## Proteins of the larval tracheal system of Drosophila melanogaster [1-348 of 697]

The tracheal system was dissected whole from third instar Drosophila melanogaster larvae and its total protein was analysed by shotgun mass spectrometry. Insect tracheae are air-filled tubes lined by a chitinous cuticle that is remodelled as the larva grows. The study looked for carbohydrate-active enzymes such as chitinases and lytic polysaccharide monooxygenases that act on chitin.

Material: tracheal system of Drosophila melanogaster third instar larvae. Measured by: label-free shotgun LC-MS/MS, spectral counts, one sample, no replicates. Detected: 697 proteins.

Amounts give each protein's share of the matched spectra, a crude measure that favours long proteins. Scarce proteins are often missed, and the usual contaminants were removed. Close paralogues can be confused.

Short stop, isoform H (shot) [A1Z9J3]: 1.7%; Terribly reduced optic lobes, isoform AZ (trol) [A0A023GRW4]: 1.5%; Uncharacterized protein, isoform B (Dmel\CG11370) [M9PG09]: 1.1%; Pyruvate carboxylase (Pcb) [Q0E9E2]: 1.1%; Alpha spectrin, isoform C (alpha-Spec) [M9PBI5]: 1%; Cheerio, isoform I (cher) [A0A0B4JCY6]: 1%; Actin 5C, isoform E (Act5C) [X2JCP8]: 0.86%; Tubulin beta-1 chain (betaTub56D) [Q24560]: 0.85%; Muscle-specific protein 300 kDa (Msp300) [M9MRD1]: 0.85%; Eukaryotic translation elongation factor 2 (eEF2) [P13060]: 0.76%; MIP15217p (mfas) [D3DMM4]: 0.76%; Chitinase 3, isoform B (Cht10) [M9PGH3]: 0.75%; Zipper, isoform C (zip) [Q59E58]: 0.74%; Heat shock protein cognate 4, isoform G (Hsc70-4) [C7LA75]: 0.72%; Apolipophorin, isoform B (apolpp) [L0MPS3]: 0.72%; Clathrin heavy chain (Chc) [X2JC31]: 0.7%; Cuticular protein 64Ad (Cpr64Ad) [Q9VZF9]: 0.7%; Ccp84Ae (Ccp84Ae) [O97062]: 0.7%; ATP synthase subunit beta (ATPsynbeta) [L0MQ04]: 0.68%; Spectrin beta chain (beta-Spec) [Q00963]: 0.63%; Transferrin 1, isoform A (Tsf1) [Q9VWV6]: 0.59%; H(+)-transporting two-sector ATPase (Vha68-2) [A4V0N4]: 0.59%; Tubulin alpha-1 chain (alphaTub84B) [P06603]: 0.59%; Dynein heavy chain 64C, isoform D (Dhc64C) [M9PBQ0]: 0.57%; Protein disulfide-isomerase (Pdi) [X2JGP4]: 0.53%; Lamin-C (LamC) [Q03427]: 0.53%; Heat shock protein 83 (Gp93) [Q9VAY2]: 0.49%.
Endoplasmic reticulum chaperone BIP (Hsc70-3) [F3YDH0]: 0.48%; Heat shock protein 83, isoform B (Hsp83) [M9PBL3]: 0.44%; Sodium/potassium-transporting ATPase subunit alpha (Atpalpha) [A0A0B4KGG8]: 0.44%; Elongation factor 1-alpha 1 (eEF1alpha1) [P08736]: 0.43%; ATP synthase subunit alpha, mitochondrial (blw) [P35381]: 0.42%; Vacuolar H[+]-ATPase 55kD subunit, isoform C (Vha55) [E1JIJ5]: 0.42%; Uninflatable, isoform C (uif) [E1JHA6]: 0.42%; Rhea, isoform G (rhea) [M9PBW9]: 0.41%; Staphylococcal nuclease domain-containing protein 1 (Tudor-SN) [Q9W0S7]: 0.41%; Mitochondrial trifunctional protein alpha subunit, isoform B (Mtpalpha) [Q8IPE8]: 0.39%; Elongation factor 1-gamma (eEF1gamma) [Q9NJH0]: 0.38%; Ccp84Ag (Ccp84Ag) [O97064]: 0.38%; Carbonic anhydrase (CAH9) [Q9VB76]: 0.38%; Protein disulfide-isomerase (ERp60) [Q3YMU0]: 0.35%; Ribosomal protein S3, isoform B (RpS3) [G3M3A2]: 0.35%; Stress-sensitive B, isoform E (sesB) [X2JB48]: 0.35%; Glutamine synthetase (Gs2) [X2JDA5]: 0.34%; Dodeca-satellite-binding protein 1, isoform A (Dp1) [Q7KN75]: 0.34%; Reticulon-like protein (Rtnl1) [E1JHT6]: 0.34%; Glyceraldehyde-3-phosphate dehydrogenase (Gapdh2) [M9PJN8]: 0.33%; Aconitate hydratase, mitochondrial (Acon) [Q9VIE8]: 0.33%; Polyadenylate-binding protein (pAbp) [P21187]: 0.33%; Glutactin, isoform D (Glt) [M9NCS8]: 0.32%; 40S ribosomal protein S4 (RpS4) [X2JGM9]: 0.32%; Heat shock protein 60A (Hsp60A) [O02649]: 0.32%; Aldehyde dehydrogenase (Aldh) [Q9VLC5]: 0.32%; Receptor of activated protein kinase C 1, isoform C (Rack1) [M9PCC1]: 0.32%.
Laminin subunit alpha (LanA) [Q00174]: 0.32%; Myosin heavy chain, isoform S (Mhc) [M9NCU7]: 0.31%; Small ribosomal subunit protein eS1 (RpS3A) [P55830]: 0.31%; Calcium-transporting ATPase (SERCA) [A0A0B4LGB7]: 0.31%; Large ribosomal subunit protein uL4 (RpL4) [P09180]: 0.31%; Neuroglian (Nrg) [P20241]: 0.3%; vesicle-fusing ATPase (TER94) [A0A0B4LFZ4]: 0.3%; Eukaryotic initiation factor 4A (eIF4A) [Q02748]: 0.28%; Porin, isoform D (porin) [M9PD75]: 0.28%; Short/branched chain specific acyl-CoA dehydrogenase, mitochondrial (GH07925p) [Q9VVU1]: 0.28%; Protein 4.1 homolog (cora) [Q9V8R9]: 0.28%; Karst, isoform B (kst) [Q7KV69]: 0.27%; 14-3-3 protein epsilon (14-3-3epsilon) [P92177]: 0.27%; LD23292p (Mcr) [Q9VLT3]: 0.27%; Catalase (Cat) [P17336]: 0.27%; 3-hydroxyacyl-CoA dehydrogenase type-2 (scu) [O18404]: 0.26%; Inositol-3-phosphate synthase (Inos) [O97477]: 0.26%; T-complex protein 1 subunit beta (CCT2) [Q9W392]: 0.26%; Imaginal disc growth factor 4, isoform C (Idgf4) [X2JEB6]: 0.26%; HL08109p (Acaa) [Q9VL70]: 0.26%; Neural conserved at 73EF, isoform I (Nc73EF) [A8JNU6]: 0.25%; Histone H4 (His4r) [A0A0B4KFZ9]: 0.25%; C-type lectin 27kD, isoform A (Clect27) [Q8SZK9]: 0.25%; Moesin, isoform K (Moe) [C7LAH9]: 0.24%; 60S acidic ribosomal protein P0 (RpLP0) [M9PG76]: 0.24%; Small ribosomal subunit protein uS2 (sta) [P38979]: 0.24%; Microtubule-associated protein 205, isoform C (Map205) [A0A0B4KI71]: 0.24%.
Phenoloxidase-activating factor 2 (l(2)k05911) [Q9VK10]: 0.24%; Adipocyte plasma membrane-associated protein Hemomucin (Hmu) [Q9VB46]: 0.24%; AT02348p (UQCR-C2) [Q9VV75]: 0.23%; Prohibitin (Phb2) [Q0E924]: 0.23%; CG7920, isoform A (CG7920) [Q9VAC1]: 0.23%; Farmer, isoform H (frm) [B7Z0B9]: 0.23%; FI07923p (Karybeta3) [Q9VN44]: 0.23%; CG6543, isoform A (CG6543) [Q7JR58]: 0.23%; GILT-like protein 1 (GILT1) [Q95RA9]: 0.23%; Malate dehydrogenase, mitochondrial (Mdh2) [Q9VEB1]: 0.23%; Ribosomal protein S2, isoform B (RpS2) [M9PB84]: 0.23%; Papilin (Ppn) [Q868Z9]: 0.23%; Fructose-bisphosphate aldolase (Ald) [C8VV14]: 0.22%; Eukaryotic translation initiation factor 3 subunit A (eIF3a) [Q9VN25]: 0.22%; Aminopeptidase (SP1029) [Q0KI00]: 0.22%; Large ribosomal subunit protein uL3 (RpL3) [O16797]: 0.22%; T-complex protein 1 subunit theta (CCT8) [Q7K3J0]: 0.22%; Aluminum tubes, isoform A (alt) [Q9VEH0]: 0.22%; Ribosomal protein L7, isoform B (RpL7) [X2J5G6]: 0.22%; T-complex protein 1 subunit gamma (CCT3) [A4V303]: 0.22%; Viking, isoform A (vkg) [Q9VMV5]: 0.2%; Large ribosomal subunit protein uL1 (RpL10Ab) [Q9VTP4]: 0.2%; Ubiquitin activating enzyme 1, isoform C (Uba1) [A0A0B4KF46]: 0.2%; Ergic53, isoform A (ergic53) [Q9V3A8]: 0.2%; RE01730p (Swim) [Q7JWQ7]: 0.2%; Pyruvate kinase (Pyk) [O62619]: 0.2%; 40S ribosomal protein S8 (RpS8) [A0A0B4K6N1]: 0.2%.
Eukaryotic translation initiation factor 3 subunit C (eIF3c) [A0A0B4LFL2]: 0.19%; LD30155p (lost) [Q9VN21]: 0.19%; ATP synthase subunit gamma, mitochondrial (ATPsyngamma) [O01666]: 0.19%; Ccp84Ad (Ccp84Ad) [O97061]: 0.19%; Peptidyl-prolyl cis-trans isomerase (Cyp1) [P25007]: 0.19%; GEO07866p1 (RpS15Aa) [E1JJM9]: 0.19%; Isocitrate dehydrogenase (Idh) [B7Z0E0]: 0.19%; Probable isocitrate dehydrogenase [NAD] subunit alpha, mitochondrial (Idh3a) [Q9VWH4]: 0.19%; CG8036, isoform B (CG8036) [Q9VHN7]: 0.19%; Ribosomal protein L9, isoform C (RpL9) [X2JDU0]: 0.18%; Contactin (Cont) [Q9VN14]: 0.18%; 26S proteasome regulatory complex subunit p97 (Rpn1) [Q9VW54]: 0.18%; CG2918, isoform A (EG:25E8.1) [O46067]: 0.18%; Calreticulin, isoform B (Calr) [Q53YH3]: 0.18%; Annexin (AnxB9) [A0A0B4KH34]: 0.18%; Extended synaptotagmin-like protein 2 ortholog, isoform C (Esyt2) [A0A0B4K6F9]: 0.18%; Large ribosomal subunit protein eL14 (RpL14) [P55841]: 0.18%; M9NE89: 0.18%; Heat shock protein cognate 5, isoform B (Hsc70-5) [A0A0B4LFD2]: 0.18%; Hsc70Cb, isoform G (Hsc70Cb) [M9MSL3]: 0.18%; FI12817p (Nrx-IV) [Q8IQH0]: 0.18%; Hu li tai shao, isoform Q (hts) [A0A0B4K7A5]: 0.18%; Peroxisomal multifunctional enzyme type 2, isoform B (Mfe2) [X2JFD6]: 0.18%; Aspartate aminotransferase (Got2) [Q8IPY3]: 0.17%; Large ribosomal subunit protein uL14 (RpL23) [P48159]: 0.17%; Uncharacterized protein, isoform I (CG34417) [E2QD99]: 0.17%; T-complex protein 1 subunit eta (CCT7) [Q9VHL2]: 0.17%.
LD12305p (Dmel\CG4115) [Q9VGA3]: 0.17%; Small ribosomal subunit protein uS11A (RpS14a) [C0HKA0]: 0.17%; Actin-57B (Act57B) [P53501]: 0.17%; Tcp1-like, isoform B (CCT1) [A4V391]: 0.17%; Annexin B10 (AnxB10) [P22465]: 0.17%; Eukaryotic translation initiation factor 3 subunit M (eIF3m) [A0A0B4LFB3]: 0.17%; Large ribosomal subunit protein uL2 (RpL8) [Q9V3G1]: 0.17%; Probable citrate synthase, mitochondrial (Cs1) [Q9W401]: 0.17%; CG7461, isoform B (CG7461) [A1ZBJ2]: 0.17%; Thioredoxin reductase 1, mitochondrial (Trxr1) [P91938]: 0.17%; Megalin, isoform A (mgl) [A8JTM7]: 0.17%; Laminin B2, isoform B (LanB2) [X2JAW6]: 0.16%; Isoleucyl-tRNA synthetase, isoform A (IleRS) [Q8MSW0]: 0.16%; Probable methylmalonate-semialdehyde/malonate-semialdehyde dehydrogenase [acylating], mitochondrial (CG17896) [Q7KW39]: 0.16%; Small ribosomal subunit protein eS17 (RpS17) [P17704]: 0.16%; CG5397, isoform A (CG5397) [Q9VPZ5]: 0.16%; Ribosomal protein L7A, isoform E (RpL7A) [X2JCS6]: 0.16%; chitinase (Cht5) [Q9VFR3]: 0.16%; acetyl-CoA C-acyltransferase (Mtpbeta) [Q9W1H8]: 0.16%; Calcium-transporting ATPase (PMCA) [E6EK15]: 0.16%; Vacuolar H[+]-ATPase SFD subunit, isoform E (VhaSFD) [M9PDK5]: 0.16%; UDP-glucose:glycoprotein glucosyltransferase (Uggt) [Q09332]: 0.16%; Eukaryotic translation initiation factor 4G, isoform B (eIF4G1) [A8DZ29]: 0.16%; Dolichyl-diphosphooligosaccharide--protein glycosyltransferase 48 kDa subunit (Ost48) [Q24319]: 0.16%; Nucleoside diphosphate kinase (awd) [A0A0B4LHX6]: 0.16%; Ribosomal protein L10, isoform E (RpL10) [M9PIM0]: 0.16%; Elongation factor 1 beta, isoform C (eEF1beta) [A0A0B4LFL3]: 0.16%.
SAXO downstream of blistered (CG30069) [A1Z9M5]: 0.16%; Large ribosomal subunit protein eL20 (RpL18A) [P41093]: 0.16%; AP complex subunit beta (AP-1-2beta) [Q24253]: 0.16%; Oligosaccharide transferase delta subunit, isoform B (OstDelta) [A0A0B4LFR4]: 0.16%; Sulfide:quinone oxidoreductase, mitochondrial (Sqor) [Q9VZF6]: 0.16%; Small ribosomal subunit protein uS13 (RpS18) [P41094]: 0.15%; Eukaryotic initiation factor 2gamma, isoform D (eIF2gamma) [A0A0B4KGP8]: 0.15%; Medium-chain specific acyl-CoA dehydrogenase, mitochondrial (Mcad) [Q9VSA3]: 0.15%; Tiggrin, isoform B (Tig) [X2JDD7]: 0.15%; Mitochondrial-processing peptidase subunit beta (UQCR-C1) [Q9VFF0]: 0.15%; CG1299, isoform B (c-SP18) [M9PHC2]: 0.15%; 14-3-3 protein zeta (14-3-3zeta) [A0A0B4KEH0]: 0.15%; LD42267p (Dmel\CG10211) [Q9VJ80]: 0.15%; Small ribosomal subunit protein uS4 (RpS9) [C6SUW3]: 0.15%; Electron transfer flavoprotein subunit alpha (wal) [Q7KN94]: 0.15%; Cathepsin D (cathD) [Q7K485]: 0.15%; Alcohol dehydrogenase (Adh) [P00334]: 0.15%; Ribosomal protein S19a, isoform C (RpS19a) [E2QD65]: 0.15%; Angiotensin converting enzyme, isoform C (Ance) [X2J8C3]: 0.15%; Small ribosomal subunit protein uS17 (RpS11) [Q0E9B6]: 0.15%; Venom dipeptidyl peptidase 4 (ome) [A2RVG6]: 0.15%; Glucosidase II subunit alpha (GCS2alpha) [Q7KMM4]: 0.15%; RE70879p (CG15051) [Q9VWU6]: 0.14%; Nodal modulator 3 (Dmel\CG1371) [A1Z843]: 0.14%; ADP ribosylation factor at 79F, isoform J (Arf79F) [M9PG22]: 0.14%; Dihydrolipoyllysine-residue succinyltransferase component of 2-oxoglutarate dehydrogenase complex, mitochondrial (Dlst) [Q9VGQ1]: 0.14%; Ubiquitin-ribosomal protein eS31 fusion protein (RpS27A) [P15357]: 0.14%.
Phosphate carrier protein, mitochondrial (Mpcp2) [Q0E8E8]: 0.14%; Carbonic anhydrase 1 (CAH1) [Q9V396]: 0.14%; DSec61alpha (Sec61alpha) [Q8STG9]: 0.14%; Collagen alpha-1(IV) chain (Col4a1) [P08120]: 0.14%; Peptidyl-prolyl cis-trans isomerase (CG2852) [Q9W227]: 0.14%; rRNA 2'-O-methyltransferase fibrillarin (Fib) [Q9W1V3]: 0.14%; Succinate--CoA ligase (skap) [A0A0B4JCW4]: 0.14%; Serine protease inhibitor 88Ea (Spn88Ea) [Q9VFC2]: 0.14%; Acetyl-CoA acetyltransferase 1, isoform A (Acat1) [Q9W3N9]: 0.14%; Large ribosomal subunit protein uL18 (RpL5) [Q9W5R8]: 0.14%; CG4199, isoform B (EG:22E5.5) [Q960D4]: 0.14%; Ribosomal protein L18, isoform B (RpL18) [M9PHM6]: 0.14%; Phenoloxidase 2 (PPO2) [Q9V521]: 0.14%; V-type proton ATPase subunit d 1 (VhaAC39-1) [Q9W4P5]: 0.14%; CG8399, isoform B (CG8399) [A0A0B4LGL5]: 0.14%; Transgelin (Chd64) [M9PE30]: 0.14%; Eukaryotic translation initiation factor 3 subunit B (eIF3b) [Q0E940]: 0.14%; Lethal (2) 37Cc, isoform D (l(2)37Cc) [A0A023GQA5]: 0.14%; Arginine kinase, isoform G (Argk) [A8JNP1]: 0.14%; GEO07453p1 (RpL26) [Q9VVU2]: 0.13%; Eukaryotic translation initiation factor 3 subunit I (eIF3i) [O02195]: 0.13%; Dihydrolipoyl dehydrogenase (Dmel\CG7430) [Q9VVL7]: 0.13%; Cuticular protein 12A (Cpr12A) [Q9VYC1]: 0.13%; tyrosinase (PPO1) [Q7K2W6]: 0.13%; FI01658p (RpL23A) [Q9W0A8]: 0.13%; LP19160p (Dmel\CG13044) [Q9VV23]: 0.13%; NADPH--cytochrome P450 reductase (Cpr) [M9PCQ1]: 0.13%.
Dolichyl-diphosphooligosaccharide--protein glycosyltransferase subunit 1 (CG33303) [Q76NQ0]: 0.13%; Vacuolar H[+]-ATPase 26kD subunit, isoform C (Vha26) [A0A0B4LGS4]: 0.13%; Hydroxysteroid dehydrogenase-like protein 2 (Hsdl2) [Q9VB10]: 0.13%; Ribosomal protein S15, isoform B (RpS15) [A1ZAH8]: 0.13%; Glutamate dehydrogenase, mitochondrial (Gdh) [P54385]: 0.13%; Small ribosomal subunit protein uS9 (RpS16) [A0A0B4LG52]: 0.13%; Ribosomal protein S7, isoform E (RpS7) [Q8IMI7]: 0.13%; Regulatory particle non-ATPase 6, isoform C (Rpn6) [A0A0B4K7Z5]: 0.13%; Eukaryotic translation initiation factor 3 subunit D-1 (eIF3d1) [Q9VCK0]: 0.13%; Uncharacterized protein (Dmel\CG14961) [Q9VZQ7]: 0.13%; FI01544p (Rab1) [O18332]: 0.13%; Intermembrane lipid transfer protein Vps13 (Vps13) [A1Z713]: 0.13%; Ribosomal protein L15 (RpL15) [A8Y560]: 0.13%; ATP synthase subunit O, mitochondrial (ATPsynO) [Q24439]: 0.13%; Small ribosomal subunit protein eS6 (RpS6) [P29327]: 0.13%; Large ribosomal subunit protein uL11 (RpL12) [Q9W1B9]: 0.13%; Narrow, isoform B (nw) [A0A0B4JCT4]: 0.13%; V-type proton ATPase subunit a (Vha100-2) [Q9VE75]: 0.11%; Vacuolar H[+] ATPase 44kD subunit, isoform F (Vha44) [B7YZI0]: 0.11%; Large ribosomal subunit protein eL30 (RpL30) [Q9VJ19]: 0.11%; Coatomer subunit alpha (alphaCOP) [Q9W0B8]: 0.11%; 60S ribosomal protein L13 (RpL13) [M9PFF0]: 0.11%; AP-2 complex subunit alpha (AP-2alpha) [P91926]: 0.11%; UPAR/Ly6 domain-containing protein bero (bero) [Q9VII1]: 0.11%; Dipeptidyl peptidase 3 (DppIII) [Q9VHR8]: 0.11%; Protein phosphatase PP2A regulatory subunit A (Pp2A-29B) [H5V8B8]: 0.11%; 26S proteasome non-ATPase regulatory subunit 6 (Rpn7) [Q9V3G7]: 0.11%.
Epithelial membrane protein, isoform E (emp) [A0A0B4LGP3]: 0.11%; Modulo, isoform C (mod) [A0A0B4K7G4]: 0.11%; Nucleolar protein 58 (nop5) [Q9VM69]: 0.11%; Regulatory particle triple-A ATPase 4 (Rpt4) [Q9W414]: 0.11%; Ribosomal protein L6, isoform A (RpL6) [Q9V9W2]: 0.11%; Methionyl-tRNA synthetase (MetRS) [A1ZBE9]: 0.11%; Small ribosomal subunit protein eS12 (RpS12) [P80455]: 0.11%; Vinculin, isoform B (Vinc) [X2JAB9]: 0.11%; Farnesoic acid O-methyl transferase domain-containing protein (CG10527) [Q9W2M4]: 0.11%; fumarate hydratase (Fum1) [Q8IRQ5]: 0.11%; AT01533p (Tmem214) [Q9VKM7]: 0.11%; GEO09638p1 (Dmel\CG12519) [Q9VVZ6]: 0.11%; 26S proteasome regulatory subunit 8 (Rpt6) [O18413]: 0.1%; Belle, isoform B (bel) [A0A0B4KGU4]: 0.1%; Succinate--CoA ligase [ADP/GDP-forming] subunit alpha, mitochondrial (Scsalpha1) [Q94522]: 0.1%; Ribosomal protein S10b, isoform D (RpS10b) [M9NEQ9]: 0.1%; CG3777, isoform A (EG:125H10.1) [O76874]: 0.1%; 26S proteasome regulatory complex subunit p50 (Rpt5) [Q9V3V6]: 0.1%; FI21236p1 (rump) [Q9VHC7]: 0.1%; Heterogeneous nuclear ribonucleoprotein at 27C, isoform D (Hrb27C) [E1JHA4]: 0.1%; 26S proteasome regulatory complex subunit p48B (Rpt1) [Q7KMQ0]: 0.1%; Flotillin-1 (Flo1) [O61491]: 0.1%; Enolase, isoform F (Eno) [E1JHR5]: 0.1%; Histone H2B (His2B) [P02283]: 0.1%; ATP-citrate synthase (ATPCL) [E2QCF1]: 0.1%; Ketoreductase domain-containing protein (CG31548) [Q8IPP8]: 0.1%; Curly Su (cysu) [Q9VEJ9]: 0.1%.
Eukaryotic translation initiation factor 3 subunit E (eIF3e) [O77410]: 0.1%; VAMP-associated protein of 33kDa ortholog A, isoform A (Vap33) [Q7KVX5]: 0.1%; Probable cytochrome P450 28a5 (Cyp28a5) [Q9V419]: 0.1%; Cofilin/actin-depolymerizing factor homolog (tsr) [P45594]: 0.1%; Delta-1-Pyrroline-5-carboxylate dehydrogenase 1, isoform A (P5CDh1) [Q9VNX4]: 0.1%; CG7834, isoform A (CG7834) [Q0KHZ6]: 0.1%; Squid, isoform E (sqd) [A0A0B4K6U6]: 0.1%; Large ribosomal subunit protein eL22 (RpL22) [P50887]: 0.1%; Probable cytochrome P450 12e1, mitochondrial (Cyp12e1) [Q9VGZ0]: 0.1%; RNA helicase (Rm62) [C7LAE4]: 0.1%; Rab11 (Rab11) [O18335]: 0.1%; T-complex protein 1 subunit delta (CCT4) [Q9VK69]: 0.1%; Carbonyl reductase, isoform A (CG11200) [Q7K0F7]: 0.1%; MIP05539p (Dmel\CG31195) [Q8IN49]: 0.1%; CG7675, isoform A (CG7675) [Q8T0J5]: 0.1%; Bicoid stability factor (bsf) [Q9VJ86]: 0.1%; 825-Oak (825-Oak) [Q8IQU7]: 0.091%; RH48101p (Dmel\CG17121) [Q9VCR9]: 0.091%; CG5210, isoform B (Idgf6) [A0A0B4LFJ1]: 0.091%; Tweedlebeta (Twdlbeta) [A1Z8Q0]: 0.091%; Eukaryotic translation initiation factor 3 subunit H (eIF3h) [Q9U9Q4]: 0.091%; Casein kinase IIalpha, isoform C (CkIIalpha) [A4V2B8]: 0.091%; Uncharacterized protein, isoform C (CG11790) [A0A0B4KHU4]: 0.091%; Delta(3,5)-Delta(2,4)-dienoyl-CoA isomerase, mitochondrial (Dmel\CG9577) [Q9W5W8]: 0.091%; GM04645p (Ugt302C1) [Q9VGT3]: 0.091%; Phenylalanine--tRNA ligase beta subunit (beta-PheRS) [Q9VCA5]: 0.091%; Nuclear pore membrane glycoprotein 210 (Gp210) [A1Z6H7]: 0.091%.
Protein disulfide-isomerase A6 homolog (CaBP1) [Q9V438]: 0.091%; Proteasome subunit alpha type (CG30382) [E1JGZ9]: 0.091%; 26S proteasome regulatory complex subunit p48A (Rpt3) [Q9V405]: 0.091%; Calpain-A, isoform D (CalpA) [A0A0B4LG26]: 0.091%; Singed, isoform B (sn) [A4V441]: 0.091%; G protein beta-subunit 13F, isoform B (Gbeta13F) [A4V4I0]: 0.091%; Fasciclin 3, isoform F (Fas3) [X2J6N7]: 0.091%; Gasp, isoform B (Gasp) [A8JQU3]: 0.091%; Small ribosomal subunit protein uS15 (RpS13) [X2J950]: 0.091%; Kruppel homolog 2, isoform C (Kr-h2) [X2J4W8]: 0.091%; Proteasome subunit beta type (Prosbeta5) [Q7K148]: 0.091%; Large ribosomal subunit protein uL13 (RpL13A) [Q9VNE9]: 0.091%; 26S proteasome regulatory complex subunit p39A (Rpn9) [Q7KMP8]: 0.091%; Eukaryotic translation initiation factor 3 subunit K (eIF3k) [Q9W2D9]: 0.091%; Tripeptidyl-peptidase II, isoform E (TppII) [A0A0B4LF88]: 0.091%; Tubulin beta chain (betaTub97EF) [Q8MST5]: 0.091%; NADH dehydrogenase (Ubiquinone) 75 kDa subunit, isoform B (ND-75) [A4V449]: 0.091%; Alcohol dehydrogenase class-3 (Fdh) [P46415]: 0.091%; CG1640, isoform A (CG1640) [Q7KV27]: 0.091%; Succinate dehydrogenase [ubiquinone] flavoprotein subunit, mitochondrial (SdhA) [Q94523]: 0.091%; Aconitate hydratase (Irp-1B) [Q9VGZ3]: 0.091%; Electron transfer flavoprotein-ubiquinone oxidoreductase, isoform A (Etf-QO) [Q7JWF1]: 0.091%; small monomeric GTPase (Sar1) [Q9VD29]: 0.091%; Proteasome subunit beta type (Prosbeta1) [A0AQH0]: 0.091%; Glycerol-3-phosphate dehydrogenase (Gpdh) [B5RIM9]: 0.091%; ATP-dependent RNA helicase WM6 (Hel25E) [Q27268]: 0.08%; Rab GDP dissociation inhibitor (Gdi) [Q9VLB7]: 0.08%.
Large ribosomal subunit protein eL28 (RpL28) [D1Z3A1]: 0.08%; Small ribosomal subunit protein uS12 (RpS23) [A0A0B4LFD9]: 0.08%; V-type proton ATPase subunit a (Vha100-1) [Q6NLA3]: 0.08%; Regulatory particle non-ATPase 2, isoform C (Rpn2) [A0A0B4KHE9]: 0.08%; Fatty acid synthase 1, isoform C (FASN1) [B7Z001]: 0.08%; CG6459 protein (P32) [Q7JXC4]: 0.08%; Ferritin (Fer2LCH) [A0A0B4KHF0]: 0.08%; Troponin C-akin-1 protein (Tina-1) [Q9W0Y1]: 0.08%; ATP synthase subunit d, mitochondrial (ATPsynD) [A0A0B4LHL7]: 0.08%; Triosephosphate isomerase (Tpi) [P29613]: 0.08%; V-type proton ATPase subunit D 1 (Vha36-1) [Q9V7D2]: 0.08%; Innexin (Inx2) [E1JJF3]: 0.08%; Translationally controlled tumor protein ortholog, isoform B (Tctp) [A0A126GUT1]: 0.08%; Acyl-coenzyme A oxidase 1 (Acox1) [Q7KML2]: 0.08%; Stranded at second, isoform C (sas) [A0A0B4KFQ8]: 0.08%; Protein yellow (yellow-c) [Q9VJQ3]: 0.08%; 3-hydroxyisobutyryl-CoA hydrolase, mitochondrial (CG5044-RB) [Q86BP1]: 0.08%; Proteasome subunit alpha type (Prosalpha6) [I0DHK3]: 0.08%; Hexosaminidase 1, isoform A (Hexo1) [Q0E8H9]: 0.08%; Small ribosomal subunit protein eS25 (RpS25) [P48588]: 0.08%; Glutathione S-transferase D1 (GstD1) [P20432]: 0.08%; Large ribosomal subunit protein P2 (RpLP2) [P05389]: 0.08%; CG4747, isoform C (CG4747) [X2JDP6]: 0.08%; Proteasome subunit alpha type-3 (Prosalpha7) [Q9V5C6]: 0.08%.

Cuticular proteins (Cpr64Ad, Ccp84Ae, Ccp84Ag), the chitinase Cht10 and the apical membrane protein Uninflatable reflect the chitin-lined tracheal tube. Apolipophorin and transferrin are hemolymph proteins that likely adhered to the dissected tissue. Very large cytoskeletal proteins such as Short stop and Msp300 are favoured by counting spectra.